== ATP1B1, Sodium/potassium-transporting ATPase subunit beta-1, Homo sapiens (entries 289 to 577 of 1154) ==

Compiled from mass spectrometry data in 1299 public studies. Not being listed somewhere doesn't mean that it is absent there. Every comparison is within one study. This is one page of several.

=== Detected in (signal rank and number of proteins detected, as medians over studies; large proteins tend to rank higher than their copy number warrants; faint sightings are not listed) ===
1411H cells — rank 660 of 2100 (1 study)
ovarian tumor — rank 1200 of 7300 (3 studies, 560 to 1700)
colon submucosa/wall — rank 790 of 3000 (1 study)
HGEK-16 gingival keratinocytes (Homo sapiens with Aggregatibacter aphrophilus with Aggregatibacter actinomycetemcomitans) — rank 830 of 3300 (1 study)
BE(2)-C cells — rank 1100 of 5400 (2 studies, 230 to 1900)
melanoma — rank 1300 of 7300 (3 studies, 960 to 2500)
HCT-15 cells — rank 1100 of 5900 (2 studies, 540 to 1700)
HUVEC-CS cells — rank 1100 of 5900 (1 study)
Hep3B2.1-7 cells — rank 1200 of 6600 (1 study)
ECRF24 cells — rank 850 of 3300 (1 study)
urinary bladder — rank 1000 of 4600 (1 study)
MCF10A cells — rank 1100 of 6000 (8 studies, middle half 1100 to 1600)
Caco-2 cells (Homo sapiens with Severe acute respiratory syndrome coronavirus 2) — rank 1100 of 5100 (4 studies, 450 to 1600)
DAOY cells — rank 1100 of 5900 (2 studies, 930 to 1400)
HaCaT cells (Homo sapiens with Human alphaherpesvirus 1) — rank 1100 of 5800 (1 study)
pancreatic ductal adenocarcinoma cells — rank 570 of 1400 (1 study)
lung tumor — rank 1000 of 4700 (5 studies, 580 to 1300)
A549 cells — rank 1200 of 6200 (30 studies, middle half 900 to 1400)
type 2 skeletal muscle fibers — rank 660 of 1900 (1 study)
glomerulus — rank 650 of 1800 (5 studies, 360 to 660)
mature monocyte-derived dendritic cells (Homo sapiens with human herpesvirus 1) — rank 940 of 3800 (1 study)
MCF-7 cells — rank 1000 of 4600 (32 studies, middle half 800 to 1500)
mature monocyte-derived dendritic cells — rank 950 of 3800 (1 study)
hCMEC/D3 cells — rank 1200 of 5500 (2 studies, 1100 to 1200)
SK-MEL-28 cells — rank 1600 of 11000 (1 study)
stem cell-derived islets — rank 1100 of 4700 (1 study)
carotid artery — rank 730 of 2200 (1 study)
SCC-25 cells — rank 900 of 3300 (1 study)
pluripotent stem cell-derived neurons — rank 1000 of 4100 (1 study)
skin — rank 930 of 3400 (9 studies, middle half 640 to 1700)
HK-2 cells (Homo sapiens with Severe acute respiratory syndrome coronavirus 2) — rank 1000 of 4300 (1 study)
ovarian clear cell carcinoma cells — rank 1200 of 6100 (1 study)
pancreatic neuroendocrine neoplasm — rank 1300 of 7000 (1 study)
AC16 cells — rank 1300 of 6500 (2 studies, 1000 to 1600)
mature monocyte-derived dendritic cells (Homo sapiens with human herpesvirus 2) — rank 1000 of 3800 (1 study)
GAMG cells — rank 1400 of 7000 (2 studies, 790 to 1900)
ABC-1 cells — rank 940 of 3300 (1 study)
VL-17A cells — rank 1300 of 6100 (1 study)
MAST109 cells — rank 1500 of 8700 (1 study)
monocyte-derived mature dendritic cells (Homo sapiens with Human alphaherpesvirus 2) — rank 1000 of 3900 (1 study)
thyroid — rank 720 of 1900 (2 studies, 680 to 750)
H1299 cells — rank 1400 of 7300 (3 studies, 490 to 2500)
organotypic epidermis — rank 1300 of 6700 (1 study)
U2OS cells — rank 1200 of 5000 (19 studies, middle half 1000 to 1500)
blood outgrowth endothelial cells — rank 1500 of 8300 (1 study)
RCC4 cells — rank 1300 of 6300 (1 study)
ocular surface — rank 660 of 1600 (1 study)
A549 cells (Homo sapiens with Human adenovirus C serotype 5) — rank 1200 of 5600 (1 study)
monocyte-derived mature dendritic cells (Homo sapiens with Human alphaherpesvirus 1) — rank 1000 of 3900 (1 study)
A549-ACE2 cells (Homo sapiens with Severe acute respiratory syndrome-related coronavirus) — rank 1300 of 5700 (1 study)
monocyte-derived mature dendritic cells — rank 1000 of 3900 (1 study)
iPSC-derived skeletal muscle cells — rank 570 of 1200 (1 study)
HMy2.C1R cells — rank 1500 of 7700 (1 study)
oral squamous cell carcinoma — rank 1100 of 4600 (1 study)
AsPC-1 cells — rank 1100 of 4000 (3 studies, 1000 to 1900)
CFPAC-1 cells — rank 790 of 2200 (2 studies, 780 to 810)
WM239A cells — rank 1400 of 7200 (1 study)
breast cell lines — rank 830 of 2300 (1 study)
iPSC-derived cardiomyocyte differentiation culture — rank 1100 of 4400 (1 study)
HaCaT cells — rank 1200 of 4900 (6 studies, 820 to 2000)
breast lobules — rank 520 of 900 (1 study)
pericytes — rank 1400 of 6500 (1 study)
intracellular in epithelial cells (Pseudomonas aeruginosa with Homo sapiens) — rank 1100 of 4200 (1 study)
pericytes (Homo sapiens with Human immunodeficiency virus 1 with Severe acute respiratory syndrome coronavirus 2) — rank 1400 of 6500 (1 study)
EA.hy926 cells — rank 1500 of 7900 (2 studies, 1000 to 2100)
CD8+ T cell clones — rank 920 of 2800 (1 study)
urine — rank 770 of 2000 (7 studies, 460 to 1400)
hepatocyte-like cells — rank 990 of 3300 (1 study)
SW48 cells — rank 1000 of 3400 (1 study)
tear fluid — rank 900 of 2700 (6 studies, 350 to 1700)
Caki-1 cells — rank 920 of 2800 (2 studies, 830 to 1000)
NIH:OVCAR-3 cells — rank 1200 of 4900 (1 study)
epiretinal membrane — rank 590 of 1200 (1 study)
kidney tubular epithelial cells — rank 1700 of 9200 (1 study)
HSC-6 cells — rank 1000 of 3200 (1 study)
pericytes (Homo sapiens with Severe acute respiratory syndrome coronavirus 2) — rank 1400 of 6500 (1 study)
Mast97 cells — rank 1700 of 8700 (1 study)
tumor — rank 1400 of 6200 (1 study)
iris — rank 930 of 2800 (1 study)
3D intestinal model (Homo sapiens with Entamoeba histolytica) — rank 620 of 1200 (1 study)
carotid atherosclerotic plaque — rank 980 of 3000 (2 studies, 870 to 1100)
Huh1 cells — rank 1400 of 5900 (2 studies, 630 to 2100)
3D intestinal model — rank 590 of 1100 (1 study)
U251 cells — rank 1300 of 5400 (3 studies, 880 to 1700)
ACHN cells — rank 1100 of 3400 (1 study)
NCI-H838 cells — rank 1000 of 3100 (1 study)
SaOS-2 cells — rank 1500 of 7000 (1 study)
SK-OV-3 cells — rank 1100 of 3900 (5 studies, 870 to 2200)
BT-20 cells — rank 1400 of 6000 (2 studies, 750 to 2100)
intestine — rank 880 of 2400 (2 studies, 230 to 1500)
22Rv1 cells — rank 1300 of 5100 (8 studies, middle half 990 to 1500)
cerebrospinal fluid — rank 590 of 1000 (8 studies, middle half 500 to 680)
esophagus — rank 1100 of 3400 (5 studies, 880 to 1500)
HCCLM3 cells — rank 1400 of 5800 (1 study)
OVCAR-3 cells — rank 1600 of 7300 (3 studies, 970 to 2400)
OKF6/TERT1 cells — rank 1200 of 4100 (1 study)
lung alveoli — rank 760 of 1700 (1 study)
lens — rank 580 of 980 (1 study)
PC-3 cells — rank 1400 of 5800 (10 studies, middle half 1200 to 1600)
iPSC-derived microglia — rank 1500 of 6500 (3 studies, 430 to 1600)
HPAF-II cells — rank 1100 of 3800 (2 studies, 840 to 1400)
OE33 cells — rank 1300 of 4600 (2 studies, 1100 to 1400)
SK-N-BE(2) cells (Homo sapiens with Human alphaherpesvirus 3) — rank 1400 of 5600 (1 study)
esophageal epithelium — rank 940 of 2500 (1 study)
breast tumor — rank 1200 of 4100 (7 studies, 140 to 1500)
prostate tumor xenograft — rank 730 of 1500 (1 study)
neurons — rank 1400 of 5800 (1 study)
DLD-1 cells — rank 1200 of 4200 (8 studies, middle half 1100 to 1400)
gingival epithelial cells — rank 640 of 1100 (1 study)
HLE-B3 cells — rank 1300 of 4600 (1 study)
HEK293 Flp-In cells — rank 1700 of 8400 (1 study)
kidney endothelial cells — rank 1800 of 8500 (1 study)
iPSC-derived neuronal cells — rank 1700 of 7600 (1 study)
dental pulp — rank 560 of 870 (1 study)
SKOV3-IP1 cells — rank 1500 of 6300 (1 study)
SK-N-SH cells — rank 1100 of 3300 (1 study)
monocyte-derived macrophages — rank 1500 of 5700 (7 studies, 320 to 1800)
induced pluripotent stem cells — rank 1700 of 7300 (15 studies, middle half 1300 to 2200)
A375R cells — rank 1500 of 5600 (1 study)
stratum corneum — rank 1200 of 3500 (1 study)
lung — rank 1100 of 3400 (9 studies, middle half 890 to 1300)
SW620 cells — rank 1600 of 6800 (3 studies, 1300 to 3400)
ReN-derived astrocytes — rank 960 of 2300 (1 study)
H4 neuroglioma cells — rank 1200 of 3500 (1 study)
NCI-H1568 cells — rank 1700 of 7200 (1 study)
HSMM-C3 cells — rank 1300 of 4100 (1 study)
infrarenal aorta — rank 970 of 2300 (1 study)
placenta barrier model — rank 1700 of 7000 (1 study)
cardiac endothelial cells — rank 1800 of 8400 (1 study)
pluripotent stem cells — rank 1500 of 5600 (1 study)
frontal lobe — rank 1100 of 3000 (1 study)
keratinocytes — rank 1300 of 4100 (6 studies, 550 to 2400)
lymph node — rank 910 of 2000 (1 study)
H292 cells — rank 830 of 1700 (1 study)
Hs 766T cells — rank 1000 of 2400 (2 studies, 660 to 1300)
amniotic fluid cells — rank 860 of 1800 (3 studies, 620 to 910)
pancreatic stellate cells — rank 1300 of 4200 (1 study)
bronchoalveolar lavage fluid — rank 910 of 2000 (3 studies, 760 to 1200)
LN-229 cells — rank 910 of 2000 (2 studies, 310 to 1500)
HEK293 cells — rank 1600 of 6000 (44 studies, middle half 1300 to 2100)
HEL cells — rank 1500 of 5500 (1 study)
HPAC cells — rank 1000 of 2400 (3 studies, 1000 to 1100)
exocrine pancreas parenchyma — rank 1000 of 2500 (1 study)
Panc-1 cells — rank 1700 of 6600 (5 studies, 890 to 2400)
A549 cells (Homo sapiens with Influenza A virus) — rank 1700 of 7100 (4 studies, 1300 to 2100)
A375 cells — rank 1600 of 6000 (13 studies, middle half 1200 to 1900)
H460 cells — rank 1100 of 3000 (1 study)
RPTEC/TERT1 cells — rank 1200 of 3300 (2 studies, 1100 to 1400)
VCaP cells — rank 1700 of 6300 (2 studies, 290 to 3000)
NCI-H292 cells — rank 950 of 2000 (1 study)
SW480 cells — rank 1800 of 6900 (7 studies, 1400 to 3600)
liver microtissues — rank 770 of 1300 (1 study)
HBEC3-KT cells — rank 1400 of 4600 (1 study)
EBC-1 cells — rank 1500 of 5000 (2 studies, 1300 to 1700)
PL45 cells — rank 1100 of 2500 (1 study)
NBL-S cells — rank 1300 of 3900 (1 study)
valve interstitial cells — rank 1800 of 7600 (1 study)
giant cell tumor of bone cells — rank 1800 of 7000 (1 study)
colorectal cancer organoids — rank 1500 of 4600 (4 studies, 780 to 2700)
SK-N-SH cells (Homo sapiens with Japanese encephalitis virus) — rank 1200 of 3200 (1 study)
T24 cells — rank 1600 of 5700 (3 studies, 1000 to 1800)
MelJuSo cells — rank 1500 of 5000 (2 studies, 1300 to 1700)
head and neck squamous cell carcinoma tumor — rank 2100 of 9200 (1 study)
SUM159PT cells — rank 1600 of 5500 (3 studies, 1600 to 2400)
bronchial epithelial cells — rank 1500 of 4600 (2 studies, 290 to 2700)
breast — rank 1100 of 2600 (5 studies, 770 to 1700)
A549-hACE2 cells — rank 1800 of 6700 (1 study)
RH36 cells — rank 1400 of 4300 (1 study)
RD cells (Homo sapiens with Enterovirus A71) — rank 1100 of 2600 (1 study)
glioblastoma stem cells — rank 1200 of 2900 (2 studies, 990 to 1400)
HCT116 cells — rank 1700 of 5600 (30 studies, middle half 1300 to 1900)
testis — rank 1700 of 5700 (1 study)
A549 cells (Homo sapiens with Severe acute respiratory syndrome coronavirus 2) — rank 1400 of 4100 (4 studies, 960 to 2300)
A549-ACE2 cells — rank 1700 of 5700 (3 studies, 1100 to 2700)
BEAS-2B cells — rank 1600 of 5100 (2 studies, 1500 to 1700)
SNU-423 cells — rank 1800 of 6600 (1 study)
BPH1 cells — rank 890 of 1600 (1 study)
mitral valve — rank 1200 of 3000 (1 study)
liver endothelial cells — rank 2100 of 8400 (1 study)
KGN cells — rank 1500 of 4200 (2 studies, 1100 to 1900)
HT-1080 cells — rank 1600 of 5000 (5 studies, 1400 to 2600)
limbal epithelial stem cells — rank 1500 of 4100 (1 study)
bile — rank 1000 of 2000 (2 studies, 760 to 1300)
MDA-MB-435 cells — rank 1000 of 2000 (1 study)
HUVEC — rank 2000 of 7500 (4 studies, 1500 to 2400)
RERF-LC-KJ cells — rank 1300 of 3300 (1 study)
293T cells — rank 1700 of 5400 (2 studies, 1200 to 2200)
colon cancer cells — rank 1800 of 6100 (1 study)
differentiated neurons — rank 1300 of 3200 (1 study)
bone marrow mesenchymal stromal cells — rank 1600 of 4800 (2 studies, 1600 to 1700)
HMEC-1 cells — rank 1400 of 3300 (1 study)
T-REx-293 cells — rank 2000 of 7100 (2 studies, 1800 to 2200)
SK-N-SH cells (Homo sapiens with West Nile virus) — rank 1300 of 3200 (1 study)
gingival crevicular fluid (Homo sapiens with microbial community) — rank 1200 of 2500 (1 study)
1321N1 cells — rank 2500 of 11000 (1 study)
bladder cancer cell lines — rank 1700 of 4900 (1 study)
A549-hACE2 cells (Homo sapiens with Severe acute respiratory syndrome coronavirus 2) — rank 2000 of 6700 (1 study)
hepatic stellate cells — rank 1900 of 6400 (1 study)
luminal progenitor cells — rank 1800 of 5800 (1 study)
urothelial tumoroids — rank 1500 of 3800 (1 study)
granulosa cells — rank 1500 of 4000 (4 studies, 210 to 2300)
Capan-2 cells — rank 1200 of 2400 (3 studies, 1100 to 1200)
786-O cells — rank 1100 of 2200 (1 study)
astrocytes — rank 1500 of 4000 (3 studies, 900 to 1700)
skull — rank 1800 of 5100 (1 study)
SK-N-SH cells (Homo sapiens with Severe acute respiratory syndrome coronavirus 2) — rank 1700 of 4600 (1 study)
NCI-H1650 cells — rank 1400 of 3300 (1 study)
lung endothelial cells — rank 2300 of 8500 (1 study)
aortic endothelial cells — rank 1900 of 6100 (2 studies, 1700 to 2200)
LGG275 astrocytoma cells — rank 1800 of 5300 (1 study)
trophoblast stem cells — rank 1800 of 5200 (2 studies, 1300 to 2300)
WI-38 cells — rank 1300 of 2500 (1 study)
iPSC-derived endothelial cells — rank 2100 of 6700 (1 study)
lentoid bodies — rank 2400 of 8700 (1 study)
iPSC-derived astrocytes (Homo sapiens with JC polyomavirus) — rank 2200 of 7600 (1 study)
blastocyst — rank 1900 of 5800 (1 study)
dermal fibroblasts — rank 1900 of 5800 (7 studies, 1200 to 3700)
LM3 cells — rank 1800 of 5300 (1 study)
hTERT-BJ-5ta fibroblasts — rank 1200 of 2300 (1 study)
HAP1 cells — rank 2200 of 7100 (10 studies, middle half 1700 to 3000)
HPNE cells — rank 1800 of 4900 (1 study)
urothelial tumor cells — rank 1600 of 3700 (1 study)
Panc 10.05 cells — rank 1900 of 5500 (1 study)
RPE1 cells — rank 1800 of 5100 (2 studies, 1700 to 1900)
cartilage chondrocytes — rank 1400 of 3100 (1 study)
neural progenitor cells — rank 2200 of 7300 (3 studies, 1900 to 2700)
BT-549 cells — rank 2200 of 7000 (3 studies, 1600 to 2800)
cultured cancer cells — rank 2400 of 8300 (1 study)
cholangiocytes — rank 2200 of 7500 (1 study)
A549-ACE2 cells (Homo sapiens with Severe acute respiratory syndrome coronavirus 2) — rank 2000 of 5700 (3 studies, 1400 to 2600)
macrophages — rank 1600 of 3600 (2 studies, 1000 to 2100)
myotubes — rank 1800 of 4800 (1 study)
sperm — rank 1800 of 5000 (3 studies, 1700 to 2600)
amnion — rank 1200 of 2100 (1 study)
double-positive cells — rank 2000 of 5800 (1 study)
MRC-5 cells — rank 1800 of 4700 (2 studies, 1200 to 2400)
umbilical vein endothelial cells — rank 2000 of 5900 (2 studies, 1300 to 2800)
H1975 cells — rank 1500 of 3000 (1 study)
SF188 cells — rank 1400 of 2800 (1 study)
fibroblastic foci — rank 1400 of 2700 (1 study)
dermal microvascular endothelial cells — rank 2200 of 6700 (2 studies, 1200 to 3300)
IMR-90 cells — rank 2400 of 7500 (1 study)
Huh7 xenograft tumor (Homo sapiens with Mus musculus) — rank 1800 of 4400 (1 study)
endothelial colony forming cells — rank 2500 of 8300 (1 study)
A549 cells (Homo sapiens with Influenza B virus) — rank 2000 of 5300 (1 study)
adipose-derived stem cells — rank 1500 of 3100 (1 study)
OVCAR-8 cells — rank 2100 of 6000 (3 studies, 1400 to 2500)
epidermis — rank 1200 of 1900 (1 study)
embryonic stem cells — rank 2400 of 7200 (5 studies, 1000 to 4400)
SCaBER cells — rank 2000 of 5400 (1 study)
iPSC-derived midbrain progenitor cells — rank 2300 of 6700 (1 study)
SW1710 cells — rank 1400 of 2500 (1 study)
BeWo b30 cells — rank 1800 of 4000 (1 study)
cervical squamous cell carcinoma cells — rank 2300 of 6300 (1 study)
urothelial cells — rank 2500 of 7500 (1 study)
pleura — rank 2100 of 5500 (1 study)
HEK293T cells — rank 2200 of 6000 (30 studies, middle half 1800 to 2800)
T47D cells — rank 2000 of 4800 (7 studies, 820 to 3300)
MO3.13 cells — rank 1600 of 3200 (1 study)
embryoid bodies — rank 2400 of 7200 (1 study)
BLM cells — rank 2500 of 7700 (1 study)
NCI-H1975 cells — rank 2100 of 5500 (2 studies, 1900 to 2400)
urothelial cells (Homo sapiens with BK polyomavirus) — rank 2500 of 7500 (1 study)
BT-474 cells — rank 2200 of 5800 (4 studies, 960 to 3900)
coronary artery endothelial cells — rank 2000 of 4700 (3 studies, 1700 to 3200)
iPSC-derived myoblasts — rank 2200 of 5700 (1 study)
QBI-293 cells — rank 2400 of 7000 (1 study)
bronchial epithelial cells (Homo sapiens with Severe acute respiratory syndrome coronavirus 2) — rank 2200 of 5400 (1 study)
MIA PaCa-2 cells — rank 2200 of 5600 (8 studies, middle half 1900 to 2900)
hTERT RPE-1 cells — rank 2500 of 7100 (3 studies, 1500 to 3600)
adipose tissue mast cells — rank 1600 of 3000 (1 study)
HPDE cells — rank 1500 of 2500 (1 study)
naive pluripotent stem cells — rank 2000 of 4300 (1 study)
circulating osteoprogenitor cells — rank 1600 of 2900 (1 study)
endothelial cells — rank 2000 of 4300 (1 study)
HBLAK cells — rank 1500 of 2400 (1 study)
DKFZ-BT66 cells — rank 2300 of 5700 (1 study)
2-cell embryo — rank 2400 of 6100 (1 study)
iPSC-derived podocytes — rank 1800 of 3400 (1 study)
bone marrow stromal stem cells — rank 1800 of 3700 (1 study)
BxPC-3 cells — rank 1600 of 2900 (2 studies, 1000 to 2200)
MRC-5 cells (Homo sapiens with Simian adenovirus Y25 with Severe acute respiratory syndrome coronavirus 2) — rank 2400 of 5900 (1 study)
stem cell-derived cerebral organoids — rank 2300 of 5600 (1 study)
teratoma — rank 1800 of 3400 (1 study)
tumor-associated macrophages — rank 2100 of 4700 (2 studies, 1700 to 2600)
UM-UC-3 cells — rank 2300 of 5200 (1 study)
iPS cells — rank 1900 of 3800 (4 studies, 1200 to 2300)
THP-1 macrophages — rank 2300 of 5200 (6 studies, 1700 to 4500)
2102Ep cells — rank 1800 of 3200 (1 study)